rho-7 (Presenilins-associated rhomboid-like protein, mitochondrial), Drosophila melanogaster

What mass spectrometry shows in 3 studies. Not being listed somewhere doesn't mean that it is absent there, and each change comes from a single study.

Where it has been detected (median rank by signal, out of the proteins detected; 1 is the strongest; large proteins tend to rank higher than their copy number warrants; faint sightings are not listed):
- testis: #3300 of 5700 (1 study)

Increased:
- fat body of third instar Drosophila melanogaster larvae; POLγ exonuclease-deficient mtDNA mutator vs tamas wild-type control: 1.7× (n=4)
- whole third instar Drosophila melanogaster larvae; POLγ exonuclease-deficient mtDNA mutator vs tamas wild-type control: 1.5× (n=4)

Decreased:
- dissected guts of adult female Drosophila melanogaster; P. entomophila infection (16 h) vs uninfected: 1.6× (n=5)